Staphylococcus aureus panD (Aspartate 1-decarboxylase) [Q2FDR2]

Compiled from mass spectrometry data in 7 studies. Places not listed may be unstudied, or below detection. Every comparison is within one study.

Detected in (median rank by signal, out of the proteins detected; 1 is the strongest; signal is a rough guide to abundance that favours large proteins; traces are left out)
  cultured cells  rank 660 of 1500 (6 studies, 240 to 1100)

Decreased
  S. aureus Newman cultured in TSB | crizotinib (0.5x MIC, 1 h) vs untreated | 1.5-fold (n=3)
  Staphylococcus aureus USA300 Lac (JE2) cells | 6 µM L15 (5 h) vs DMSO | 4.4-fold (n=4)
  cells of Staphylococcus aureus USA300 LAC grown in TSB | 6 h vs 3 h of growth | 5.9-fold (n=4)
  cells of Staphylococcus aureus USA300 LAC grown in TSB | 16 h vs 3 h of growth | 7-fold (n=4)